Gallus gallus LAMC1 (Uncharacterized protein) [A0A3Q2UAJ4]

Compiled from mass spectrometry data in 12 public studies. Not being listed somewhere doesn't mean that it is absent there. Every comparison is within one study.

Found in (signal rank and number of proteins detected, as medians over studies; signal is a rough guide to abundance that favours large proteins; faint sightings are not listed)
- bursa of Fabricius (Gallus gallus with Reticuloendotheliosis virus) | #160 of 5600 (1 study)
- breast muscle | #160 of 840 (2 studies, 130 to 180)
- midbrain | #1400 of 5800 (1 study)
- skeletal muscle | #710 of 1000 (1 study)
- DT40 cells | #1800 of 5100 (2 studies, 1400 to 2200)
- liver | #2000 of 5300 (1 study)
- chondrogenic micromass culture | #2300 of 5900 (1 study)
- brain | #3700 of 6300 (1 study)

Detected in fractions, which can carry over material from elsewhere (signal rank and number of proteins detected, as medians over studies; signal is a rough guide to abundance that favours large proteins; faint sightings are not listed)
- pectoralis major muscle, sarcoplasmic reticulum | #290 of 1700 (1 study)

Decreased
- chondrogenic micromass cultures from chicken embryonic limb bud chondroprogenitor cells; day 15 vs day 1 of chondrogenic culture: 2.1x (n=3)

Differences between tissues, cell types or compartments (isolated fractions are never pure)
- Gallus gallus embryo cells; migrasomes (collagen) vs cell body: 3.4x higher (n=3)
- Gallus gallus embryo cells; migrasomes (trypsin) vs cell body: 3.4x higher (n=2)